Title: ZNF641, Zinc finger protein 641, Homo sapiens [Q96N77]

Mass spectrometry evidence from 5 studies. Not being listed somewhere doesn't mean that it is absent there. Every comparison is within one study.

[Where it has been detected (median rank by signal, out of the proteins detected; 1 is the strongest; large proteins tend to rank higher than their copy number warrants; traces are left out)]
- MO3.13 cells [#1400 of 2000 (1 study)]

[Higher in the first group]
- H9 human embryonic stem cells differentiating into induced neurons by NGN2 induction; day 1 vs day 0 of neuronal differentiation: 1.6× (n=2)
- H9 human embryonic stem cells differentiating into induced neurons by NGN2 induction; day 2 vs day 0 of neuronal differentiation: 1.8× (n=2)
- H9 human embryonic stem cells differentiating into induced neurons by NGN2 induction; day 4 vs day 0 of neuronal differentiation: 2.2× (n=2)
- H9 human embryonic stem cells differentiating into induced neurons by NGN2 induction; day 6 vs day 0 of neuronal differentiation: 2.4× (n=2); this study has 3 more such comparisons

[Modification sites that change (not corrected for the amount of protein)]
- S356 phosphorylation (Q96N77): human pluripotent stem cells differentiating into cerebral organoids; 4 days vs 0 min of differentiation: 1.7× higher (n=4)
- S356 phosphorylation (Q96N77): human pluripotent stem cells differentiating into cerebral organoids; 8 days vs 0 min of differentiation: 2× higher (n=4)
- S426 phosphorylation (Q96N77): human pancreatic ductal adenocarcinoma cells; copanlisib (24 h) vs vehicle control (24 h): 2.6× higher (n=3)
- S426 phosphorylation (Q96N77): human pancreatic ductal adenocarcinoma cells; copanlisib plus subasumstat (24 h) vs vehicle control (24 h): 2.1× higher (n=3)
- S426 phosphorylation (Q96N77): human RPE-1 retinal pigment epithelial cells; DYRK1A(WT)-SFB overexpression vs parental: 1.6× higher (n=4)